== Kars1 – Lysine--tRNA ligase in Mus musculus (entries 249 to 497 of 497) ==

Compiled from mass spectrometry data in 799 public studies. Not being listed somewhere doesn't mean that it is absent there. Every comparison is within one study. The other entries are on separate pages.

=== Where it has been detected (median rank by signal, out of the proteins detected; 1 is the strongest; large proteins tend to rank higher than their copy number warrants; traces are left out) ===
  soleus muscle	no. 1200 of 4500 (6 studies, 730 to 1500)
  MII oocytes	no. 1300 of 5200 (3 studies, 1100 to 1800)
  Hoxb8-derived macrophages	no. 1200 of 4300 (1 study)
  gastrocnemius muscle	no. 1100 of 3400 (5 studies, 780 to 1600)
  brainstem	no. 1300 of 5000 (2 studies, 910 to 1700)
  striatum	no. 1300 of 4900 (8 studies, middle half 1100 to 1500)
  corpus callosum	no. 1300 of 5100 (2 studies, 1100 to 1500)
  hepatocytes	no. 1200 of 3900 (5 studies, 580 to 2300)
  embryo	no. 1400 of 5400 (2 studies, 320 to 2400)
  brain	no. 1300 of 5000 (41 studies, middle half 900 to 1500)
  blood plasma	no. 920 of 2400 (1 study)
  subcutaneous white adipose tissue	no. 1500 of 6100 (3 studies, 1300 to 1800)
  midbrain	no. 1300 of 5100 (1 study)
  oocytes and preimplantation embryos	no. 970 of 2600 (1 study)
  hypothalamus	no. 1300 of 5000 (6 studies, 750 to 2100)
  kidney tubules	no. 1500 of 6100 (2 studies, 1300 to 1600)
  back skin dermis	no. 820 of 1900 (1 study)
  primary hepatocytes	no. 1400 of 4900 (2 studies, 840 to 1900)
  nucleus accumbens	no. 1200 of 3600 (2 studies)
  ileum (Mus musculus with Schistosoma mansoni)	no. 640 of 1100 (1 study)
  2-cell embryo	no. 920 of 2200 (1 study)
  4-cell embryo	no. 820 of 1700 (4 studies, 720 to 910)
  cochlea	no. 710 of 1300 (1 study)
  glomerulus	no. 1400 of 5100 (4 studies, 780 to 2200)
  sperm	no. 1300 of 4200 (3 studies, 980 to 1700)
  extensor digitorum longus muscle	no. 1200 of 3400 (2 studies, 1000 to 1300)
  oocytes	no. 1200 of 3600 (4 studies, 560 to 1800)
  tendon	no. 1200 of 3600 (1 study)
  hippocampus	no. 1300 of 4300 (39 studies, middle half 1100 to 1600)
  bone marrow-derived dendritic cells	no. 1100 of 2900 (2 studies, 800 to 1400)
  1-cell embryo	no. 1000 of 2500 (1 study)
  muscle-tendon junction	no. 1200 of 3400 (1 study)
  cerebral cortex	no. 1400 of 4500 (13 studies, middle half 1200 to 1500)
  late 1-cell embryo	no. 1500 of 5200 (2 studies, 1400 to 1600)
  cerebellum	no. 1400 of 4500 (10 studies, middle half 1100 to 1600)
  circle of Willis	no. 1300 of 4000 (1 study)
  dentate gyrus granule cell layer	no. 1300 of 3700 (1 study)
  aortic root	no. 1100 of 2400 (1 study)
  Hoxb8-derived neutrophils	no. 1300 of 3900 (1 study)
  splenic red pulp macrophages	no. 1700 of 6400 (1 study)
  tibialis anterior muscle	no. 980 of 2000 (3 studies, 850 to 1000)
  full-grown oocytes	no. 1300 of 3200 (2 studies, 1100 to 1400)
  cornea	no. 760 of 1100 (1 study)
  heart infarct border zone	no. 1200 of 2900 (1 study)
  cardiac outflow tract	no. 1800 of 6200 (1 study)
  ear dermis	no. 1000 of 2000 (1 study)
  kidney (Mus musculus with Mouse kidney parvovirus)	no. 1100 of 2100 (1 study)
  aortic arch	no. 1000 of 1900 (2 studies, 800 to 1300)
  cortex	no. 1500 of 4200 (3 studies, 950 to 3500)
  hippocampal slice culture	no. 1000 of 1800 (1 study)
  bone marrow-derived macrophages (Mus musculus with Mycobacterium avium)	no. 1100 of 2100 (1 study)
  spinal cord	no. 1400 of 3300 (5 studies, 910 to 1700)
  liver-recruited macrophages	no. 1700 of 4600 (1 study)
  bone marrow-derived dendritic cells (Mus musculus with Murine coronavirus)	no. 1200 of 2600 (1 study)
  subcutaneous adipose tissue	no. 2000 of 6200 (2 studies, 1400 to 2500)
  flexor digitorum brevis muscle	no. 1000 of 1700 (1 study)
  mixed forebrain culture	no. 1500 of 3300 (1 study)
  quadriceps muscle	no. 1500 of 3100 (3 studies, 620 to 1600)
  frontal cortex	no. 2000 of 5400 (2 studies, 1900 to 2100)
  synovial fluid	no. 1300 of 2000 (1 study)
  cerebral microvessels	no. 1400 of 2300 (1 study)
  cerebrospinal fluid	no. 1600 of 2800 (1 study)
  cortical GFP-negative cells	no. 2000 of 3900 (2 studies, 1800 to 2200)
  medial prefrontal cortex	no. 1600 of 2400 (1 study)
  dentate gyrus	no. 2100 of 3800 (2 studies, 1900 to 2400)
  mammary xenograft tumor (Homo sapiens with Mus musculus)	no. 3300 of 8100 (1 study)
  hippocampal graft (Homo sapiens with Mus musculus)	no. 4400 of 7600 (1 study)

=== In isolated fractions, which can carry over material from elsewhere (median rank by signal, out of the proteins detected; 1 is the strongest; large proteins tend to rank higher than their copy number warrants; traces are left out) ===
  mesothelial cells, cytosol	no. 130 of 4200 (1 study)
  J774 macrophages, light membranes	no. 140 of 3100 (1 study)
  embryonic stem cells, ribosome pellet	no. 69 of 730 (1 study)
  SCLC cells, extracellular vesicles	no. 140 of 2300 (1 study)
  neocortex, 80S ribosomes	no. 140 of 2200 (1 study)
  liver, extracellular vesicles	no. 110 of 1400 (1 study)
  testis, 80S ribosomes	no. 120 of 1400 (1 study)
  stem cells, chromatin	no. 200 of 4300 (1 study)
  embryonic fibroblasts, chromatin gradient fraction 2	no. 140 of 1900 (1 study)
  small intestinal epithelial cells, cytosol	no. 230 of 4900 (1 study)
  embryonic stem cells, cytosol	no. 190 of 3300 (1 study)
  embryonic stem cells, ribosome-associated proteins	no. 93 of 730 (1 study)
  bone marrow c-Kit+ cells, culture medium	no. 130 of 1000 (1 study)
  neocortex, polysomes	no. 190 of 2000 (1 study)
  mesothelial cells, membranes	no. 340 of 6000 (1 study)
  liver, post-nuclear supernatant	no. 280 of 3800 (1 study)
  bone marrow, cytoplasm	no. 400 of 7300 (1 study)
  Renca cells, extracellular vesicles	no. 140 of 840 (1 study)
  pancreas, soluble fraction	no. 310 of 4000 (1 study)
  pancreatic cancer cells, culture medium	no. 260 of 2800 (1 study)
  hepatic stellate cells, cytosol	no. 270 of 3100 (1 study)
  MC38 cells, culture medium	no. 210 of 1800 (1 study)
  9091 pancreatic cancer cells, culture medium	no. 270 of 2700 (1 study)
  brown adipose tissue, mitochondria	no. 380 of 4300 (1 study)
  skeletal muscle, cytosol	no. 230 of 1500 (1 study)
  C2C12 cells, cytoplasm	no. 490 of 6900 (1 study)
  blood plasma, extracellular vesicles	no. 240 of 1500 (1 study)
  primary myoblasts, cytoplasm	no. 370 of 3800 (1 study)
  embryonic fibroblasts, cytoplasm	no. 270 of 2000 (1 study)
  brain endothelial cells, culture medium	no. 290 of 2000 (1 study)
  retina, membranes	no. 410 of 4200 (1 study)
  gastrocnemius muscle, soluble fraction	no. 450 of 4300 (1 study)
  cortical cultures, culture medium (Mus musculus with Human alphaherpesvirus 1)	no. 360 of 2600 (1 study)
  embryonic fibroblasts, membranes	no. 430 of 3700 (1 study)
  embryonic tissues, ribosomes	no. 170 of 570 (1 study)
  small intestine, extracellular vesicles	no. 210 of 900 (1 study)
  embryonic fibroblasts, culture medium	no. 340 of 2300 (2 studies, 290 to 390)
  retina photoreceptor segments, photoreceptor segments	no. 410 of 3000 (1 study)
  cytotoxic T cells, culture medium	no. 240 of 1000 (1 study)
  pancreatic cancer cell lines, culture medium	no. 190 of 650 (1 study)
  embryonic stem cells, mitotic chromosomes	no. 430 of 3100 (1 study)
  brain microvessels, microvascular fragments	no. 750 of 9100 (1 study)
  embryonic stem cells, nuclear extract	no. 410 of 2700 (1 study)
  small intestinal epithelial cells, membranes	no. 630 of 6400 (1 study)
  macrophages, ribosomes	no. 310 of 1400 (1 study)
  cortical neurons, membranes	no. 370 of 1900 (1 study)
  heart left ventricle, soluble fraction	no. 550 of 3800 (1 study)
  astrocytes, culture medium	no. 530 of 3400 (1 study)
  MC3T3-E1 cells, matrix vesicles	no. 370 of 1600 (1 study)
  hippocampus, cytosol	no. 820 of 7800 (1 study)
  T-cell blasts, exosomes	no. 550 of 3500 (1 study)
  cerebral cortex, cytosol	no. 860 of 8200 (1 study)
  embryonic stem cells, nucleus	no. 710 of 5400 (2 studies, 400 to 1000)
  E0771 LM2 cells, plasma membrane	no. 560 of 3300 (1 study)
  8661 pancreatic cancer cells, culture medium	no. 500 of 2600 (1 study)
  C2C12 myotubes, culture medium	no. 360 of 1200 (1 study)
  liver, cytoplasm	no. 840 of 6600 (1 study)
  splenic dendritic cells, intracellular compartment	no. 400 of 1500 (1 study)
  frontal cortex, synaptosomes	no. 570 of 3000 (1 study)
  cancer-associated fibroblasts, culture medium	no. 610 of 3400 (1 study)
  liver, nuclear extract	no. 840 of 6500 (1 study)
  Neuro-2a cells, soluble fraction	no. 370 of 1300 (1 study)
  bone marrow neutrophils, neutrophil extracellular traps	no. 740 of 4600 (1 study)
  heart, decellularized extracellular matrix	no. 600 of 2600 (1 study)
  cortical cultures, culture medium	no. 590 of 2500 (1 study)
  lung, nuclear extract	no. 1000 of 7400 (1 study)
  bone marrow neutrophils, neutrophil extracellular traps (Mus musculus with SFTS virus)	no. 780 of 4200 (1 study)
  leptotene/zygotene spermatocytes, chromatin	no. 500 of 1700 (1 study)
  heart, mitochondria	no. 680 of 3000 (1 study)
  retina outer nuclear layer, outer nuclear layer	no. 730 of 3200 (1 study)
  induced regulatory T cells, cell surface	no. 640 of 2400 (1 study)
  epiblast stem cells, chromatin	no. 870 of 4000 (1 study)
  heart, membranes	no. 860 of 3800 (2 studies, 670 to 1100)
  iKras PDAC cells, RNA-bound proteins (OOPS interface)	no. 730 of 2600 (1 study)
  liver, membranes	no. 850 of 3500 (1 study)
  iKras PDAC cells, OOPS organic phase	no. 740 of 2600 (1 study)
  lung, extracellular vesicles	no. 870 of 3600 (1 study)
  T-cell blasts, T-cell immunological synaptosomes	no. 840 of 3300 (1 study)
  brain, membranes	no. 970 of 3900 (1 study)
  skeletal muscle, soluble fraction	no. 880 of 3100 (1 study)
  brain, nucleus	no. 890 of 3100 (1 study)
  GT1-7 cells, mitochondria	no. 970 of 3400 (1 study)
  hepatic stellate cells, membranes	no. 1000 of 3900 (1 study)
  embryonic stem cells, chromatin	no. 1300 of 5400 (2 studies, 630 to 1900)
  GT1-7 cells, light organelle pellet	no. 1000 of 3500 (1 study)
  kidney, nuclear extract	no. 1500 of 7200 (1 study)
  hippocampus, synaptosomes	no. 1400 of 6400 (2 studies, 1200 to 1700)
  cerebral cortex, synaptosomes	no. 1500 of 6400 (2 studies, 1200 to 1800)
  C2C12 cells, nucleus	no. 1400 of 5800 (1 study)
  gonadal white adipocytes, culture medium	no. 1600 of 6900 (1 study)
  bone marrow, membranes	no. 1800 of 8500 (1 study)
  inferior colliculus, synaptosome-enriched P2 fraction	no. 1400 of 4700 (1 study)
  pluripotent stem cells, chromatin	no. 1600 of 5600 (1 study)

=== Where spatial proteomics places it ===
  cytosol	RAW264.7 cells
  cytoplasm	liver

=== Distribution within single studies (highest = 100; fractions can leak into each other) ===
  blastocyst 100, morula 49, 8-cell embryo 19, 4-cell embryo 16, down to germinal vesicle oocytes 3
  skeletal muscle 100, spleen 54, telencephalon 46, cerebellum 41, down to heart 31
  thymus 100, spleen 56, kidney 9, lung 5
  blastocyst 100, morula 87, 8-cell embryo 66, 4-cell embryo 49, down to late 1-cell embryo 29
  BV-2 cells 100, cultured microglia 63, microglia 22
  bone marrow 100, small intestine 95, spleen 95, large intestine 83, down to kidney 46
  sciatic nerve 100, dorsal root ganglion 84, paw skin 68, dorsal spinal cord 50
  fractions of neural stem cells: cytosol 100, whole 54, nucleus 22
  fractions of 4T1 cells: 2800 g pellet 100, large extracellular vesicles 78, blebbisomes 70, motile vesicles 51, down to small extracellular vesicles 39

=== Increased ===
  conditioned medium of lethally irradiated mouse 3T3-J2 fibroblast feeder cells; low-quality vs standard-quality feeder layer, medium at 6 h: 2.4-fold (n=3)
  conditioned medium of lethally irradiated mouse 3T3-J2 fibroblast feeder cells; low-quality vs standard-quality feeder layer, medium at 16 h: 1.6-fold (n=3)
  primary B cells from mouse lymph nodes, activated in culture; LPS + IL-4 stimulation vs naive: 1.9-fold (n=3)
  primary B cells from mouse lymph nodes; activated vs naive: 2.6-fold (n=3)
  CD19+ B cells sorted from lymph nodes of adult C57BL/6 mice; LPS and IL-4 (24 h) vs naive: 2.1-fold (n=3)
  B cells purified from lymph nodes of adult C57BL/6 mice; anti-CD40 (40 h) vs naive: 1.7-fold (n=3)
  B cells purified from lymph nodes of adult C57BL/6 mice; anti-CD40 + IL-4 (40 h) vs naive: 1.8-fold (n=3)
  B cells purified from lymph nodes of adult C57BL/6 mice; anti-IgM (40 h) vs naive: 2.5-fold (n=3)
  B cells purified from lymph nodes of adult C57BL/6 mice; anti-IgM + anti-CD40 (40 h) vs naive: 2.6-fold (n=3); this study has 2 more such comparisons
  blastocysts from C57BL/6J female x PWK/PhJ male mice, cultured in vitro from 8-cell embryos vs full-grown oocytes of C57BL/6J female mice; blastocyst vs full-grown oocyte: 3.5-fold (n=2)
  CD8+ T cells from wild-type mice; CD3/CD28 stimulation for 48 h vs not stimulated, Foxk1 knockout: 2.1-fold (n=4)
  mouse embryonic fibroblasts and early iPSC colonies during reprogramming with Yamanaka factors; day 3 vs day 0 of reprogramming, wild-type: 2.2-fold (n=3)
  mouse embryonic fibroblasts and early iPSC colonies during reprogramming with Yamanaka factors; day 3 vs day 0 of reprogramming, CYLD-deficient: 1.7-fold (n=3)
  mouse embryonic stem cells (E14TG2a) differentiated towards epiblast-like cells; 48 h of epiblast-like cell induction vs untreated: 1.7-fold (n=4)
  mouse embryonic stem cells (E14TG2a) differentiated towards epiblast-like cells; 72 h of epiblast-like cell induction vs untreated: 1.5-fold (n=4)
  SILAC heavy-labelled mouse MIN6 insulinoma cells; obese-mouse adipocyte EVs (ultracentrifugation) vs vehicle: 1.6-fold (n=4)
  oocyte-like cells (mini-oocytes) induced in culture from mouse embryonic stem cells vs fully grown oocytes collected from ovaries of mice; 4F mini-oocytes (day 21) vs in vivo fully grown oocytes: 1.7-fold (n=3)
  oocyte-like cells (mini-oocytes) induced in culture from mouse embryonic stem cells vs fully grown oocytes collected from ovaries of mice; 8F mini-oocytes (day 21) vs in vivo fully grown oocytes: 1.6-fold (n=3)
  mouse oocytes and pre-implantation embryos, zona pellucida removed; morula vs 8-cell embryo: 2.5-fold (n=2)
  naive CD4+ T cells purified from spleens of mice; 24 h activation with anti-CD3/CD28 vs resting, young mice: 2-fold (n=3)
  primary hepatocytes isolated from liver of adult male C57BL/6NTac mice and 2D-cultured vs liver of adult male C57BL/6NTac mice; 24 h 2D culture of primary hepatocytes vs whole liver: 2.3-fold (n=8)
  sperm from the cauda epididymis of 8-week-old male mice; Tmem232 knockout vs wild type: 1.5-fold (n=3)
  flow-sorted splenic CD4+ T cells from Plasmodium chabaudi-infected mice at day 6 of infection; activated (CD11a-positive) vs control (CD11a-negative) CD4+ T cells, in P2rx7 knockout mice: 1.7-fold (n=3)

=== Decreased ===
  secreted proteins in concentrated culture supernatant of mouse 9091 pancreatic cancer cells; trametinib plus nintedanib (7 days) vs untreated: 1.8-fold (n=3)
  splenic follicular B cells from mice, sorted and activated in culture with anti-IgM and IL-4 for 24 h; Myc knockout vs control: 1.6-fold (n=3)
  primary B cells from mouse lymph nodes, activated in culture; rapamycin vs no rapamycin, both with anti-IgM + anti-CD40 + IL-4: 1.5-fold (n=3)
  primary B cells from mouse lymph nodes; MYCi361 vs untreated, both activated: 1.5-fold (n=3)
  membrane fraction of bone marrow cells from INR leukemic mice co-cultured with bone marrow endothelial cells; Compound 27 Elovl1 inhibitor (7 days) vs vehicle: 1.6-fold (n=3)
  conditioned medium (secretome) of cultured wild-type mouse bone marrow-derived macrophages; M1 polarisation vs M0, wild-type macrophages: 1.8-fold (n=4)
  brown adipose tissue of mice; 12 weeks high-fat diet vs chow diet, in wild type: 1.3-fold (n=4)
  EpCAM+ colonic epithelial cells sorted from distal colon of C57BL/6 mice; wild-type C. rodentium-attached cells (6 dpi) vs uninfected: 1.3-fold (n=3)
  EpCAM+ colonic epithelial cells sorted from distal colon of C57BL/6 mice; CRM12 C. rodentium-attached cells (6 dpi) vs uninfected: 1.5-fold (n=3)
  neutrophils differentiated from mouse Hoxb8 cells for 4 days vs mouse Hoxb8 cell-derived progenitors, before differentiation; day 4 neutrophils vs day 0 progenitors, control cells: 2.2-fold (n=3)
  extracellular vesicles secreted from mouse liver; high-fat diet steatosis vs control diet: 2.4-fold (n=10)
  matrix vesicles isolated from extracellular matrix of MC3T3-E1 mouse osteoblast cultures; day 21 vs day 7 of osteogenic differentiation: 2.2-fold (n=3)
  oocytes isolated from mouse ovaries; postnatal day 5 vs day 2: 1.7-fold (n=6)
  myofibrillar fraction of gastrocnemius muscle of male CD2F1 mice; C26 cancer cachexia vs saline-injected control: 1.8-fold (n=6)

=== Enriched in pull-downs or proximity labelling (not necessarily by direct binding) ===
  streptavidin pull-downs from mouse HT-22 hippocampal cells; BACE1-BirA (24 h biotin) vs sham-transfected control (48 h biotin): quantified only in BACE1-BirA 24 h (n=3)
  GFP-Trap pull-downs from N-WASP CRISPR knockout mouse KPC pancreatic cancer cells stably expressing GFP or GFP-N-WASP; GFP-N-WASP pull-down vs GFP alone, both stimulated with LPA for 15 min: 2.2-fold (n=3)
  streptavidin pull-downs from mouse N2a cells stably expressing myc-APEX2-CCNF; APEX2-CCNF biotinylation with biotin-phenol vs without biotin-phenol: 3.8-fold (n=3)
  streptavidin pull-downs with biotinylated RNA oligonucleotides from lysate of mouse NSC-34 cells; Biotin-pd7SK pull-down vs scrambled Biotin-scr control: 210-fold (n=3)
  sciatic nerve axoplasm of mice, pulled down with biotinylated RNA; B2 SINE 5' fragment RNA pull-down vs biotin-only pull-down: 4.9-fold (n=3)
  sciatic nerve axoplasm of mice, pulled down with biotinylated RNA; B2 SINE 3' fragment RNA pull-down vs biotin-only pull-down: 4.3-fold (n=3)

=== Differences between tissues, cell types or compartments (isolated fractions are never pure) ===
  extracellular vesicles from mouse 4T1 breast cancer cells; MoVes vs large EVs: 1.8-fold lower (n=3)
  Mus musculus; brain capillary fraction vs whole brain lysate: 1.6-fold lower (n=4)
  Mus musculus; isolated brain endothelial cells vs full brain tissue: 1.6-fold higher (n=4)
  Mus musculus; dentate gyrus granule cells vs CA pyramidal cells: 1.6-fold lower (n=2)
  Mus musculus; dorsal spinal cord vs dorsal root ganglia: 1.7-fold lower (n=6)
  fractions of E14 mouse embryonic stem cells; nuclear extract vs cytosolic fraction: 3.3-fold lower (n=2)
  Mus musculus; heart vs skeletal muscle: 3-fold lower (n=4)
  Mus musculus nuclear extract; kidney vs liver, ZT4: 2.2-fold lower (n=3)
  Mus musculus nuclear extract; kidney vs liver, ZT7: 1.6-fold lower (n=3)
  Mus musculus; liver vs brain: 1.6-fold higher (n=2)
  Mus musculus; lung vs kidney: 1.9-fold lower (n=3)
  mouse neural stem cells; nucleus vs whole cell input: 2.4-fold lower (n=4)
  mouse neural stem cells; nucleus vs cytosol: 4.5-fold lower (n=4)
  Mus musculus; outer nuclear layer vs photoreceptor segments, in control mice: 2.3-fold lower (n=6)
  Mus musculus T-cell blasts; TIS vs parental cell lysate: 2.8-fold lower (n=3)
  Mus musculus T-cell blasts; exosomes vs parental cell lysate: 3.6-fold lower (n=3)
  Mus musculus T-cell blasts; exosomes vs parental cell lysate: 1.5-fold lower (n=3)
  Mus musculus; thymus vs spleen: 1.5-fold higher (n=3)

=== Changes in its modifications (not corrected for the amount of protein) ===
  S393 phosphorylation (Q99MN1): liver of mice; long-acting glucagon analogue vs vehicle, chow diet: 5.2-fold higher (n=4)
  S393 phosphorylation (Q99MN1): liver of mice; long-acting glucagon analogue vs vehicle, wild type on high-fat diet: 6.5-fold higher (n=4)
  S588 phosphorylation (Q99MN1): mouse 3T3-L1 adipocytes differentiated in culture; TNF vs untreated, both insulin-stimulated: 6.8-fold higher (n=4)
  S588 phosphorylation (Q99MN1): mouse Ba/F3 pro-B cells expressing JAK2; JAK2 V617F vs wild-type JAK2, both untreated: 2.5-fold higher (n=4)
  S588 phosphorylation (Q99MN1): mouse Ba/F3 pro-B cells expressing JAK2; ruxolitinib and EPO vs EPO alone, wild-type JAK2: 1.6-fold higher (n=4)
  S588 phosphorylation (Q99MN1): mouse embryonic stem cells (E14TG2a) differentiated towards epiblast-like cells; 72 h of epiblast-like cell induction vs untreated: 11-fold higher (n=4)
  S592 phosphorylation (Q99MN1): mouse 3T3-L1 adipocytes differentiated in culture; TNF vs untreated, both insulin-stimulated: 5.3-fold higher (n=4)
  S592 phosphorylation (Q99MN1): mouse 3T3-L1 adipocytes differentiated in culture; TNF vs untreated, both unstimulated: 3.9-fold higher (n=4)
  S592 phosphorylation (Q99MN1): mouse Ba/F3 pro-B cells expressing JAK2; EPO vs untreated, wild-type JAK2: 2.7-fold lower (n=4)
  S592 phosphorylation (Q99MN1): mouse Ba/F3 pro-B cells expressing JAK2; ruxolitinib and EPO vs EPO alone, wild-type JAK2: 2.7-fold higher (n=4)
  S592 phosphorylation (Q99MN1): mouse Ba/F3 pro-B cells expressing JAK2 V617F; Ybx1 shRNA knockdown vs non-targeting shRNA: 2.2-fold higher (n=4)
  S592 phosphorylation (Q99MN1): mouse embryonic stem cells (E14TG2a) differentiated towards epiblast-like cells; 24 h of epiblast-like cell induction vs untreated: 4.7-fold higher (n=4)
  S592 phosphorylation (Q99MN1): mouse embryonic stem cells (E14TG2a) differentiated towards epiblast-like cells; 72 h of epiblast-like cell induction vs untreated: 8.9-fold higher (n=4)
  S594 phosphorylation (Q99MN1): mouse Ba/F3 pro-B cells expressing JAK2; ruxolitinib and EPO vs EPO alone, wild-type JAK2: quantified only in WT EPO (n=4)
  T589 phosphorylation (Q99MN1): mouse 3T3-L1 adipocytes differentiated in culture; TNF vs untreated, both insulin-stimulated: 3.9-fold higher (n=4)
  T589 phosphorylation (Q99MN1): mouse embryonic stem cells (E14TG2a) differentiated towards epiblast-like cells; 72 h of epiblast-like cell induction vs untreated: 19-fold higher (n=4)